Plasmodium falciparum FVRT1 (Divalent metal transporter 1)

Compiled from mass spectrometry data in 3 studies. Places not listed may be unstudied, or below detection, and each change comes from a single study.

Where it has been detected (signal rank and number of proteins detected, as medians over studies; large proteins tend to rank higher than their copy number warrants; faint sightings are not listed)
- gametocytes | rank 2000 of 4300 (1 study)
- cultured cells | rank 2200 of 3800 (2 studies, 2100 to 2200)
- asexual blood stage (Plasmodium falciparum with Homo sapiens) | rank 4100 of 5900 (1 study)

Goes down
- GD1 knockout vs wild type, day 5, in Plasmodium falciparum gametocytes in cultured human red blood cells: 1.6× (n=5)